Title: TTC1 Tetratricopeptide repeat protein 1 in Sus scrofa

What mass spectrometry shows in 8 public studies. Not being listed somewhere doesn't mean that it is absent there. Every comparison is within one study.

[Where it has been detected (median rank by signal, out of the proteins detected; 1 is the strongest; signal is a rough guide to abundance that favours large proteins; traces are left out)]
* fermented sausage (Sus scrofa with Lactococcus lactis); no. 840 of 1900 (1 study)
* anterior pituitary cells; no. 2400 of 6400 (1 study)
* caudate nucleus; no. 2300 of 5100 (1 study)
* pancreas; no. 2800 of 6500 (2 studies, 2200 to 3400)
* liver; no. 2700 of 5600 (1 study)
* endometrium; no. 2600 of 5100 (1 study)
* cerebral cortex; no. 2500 of 4600 (1 study)
* pancreatic ductal organoids; no. 4300 of 8300 (1 study)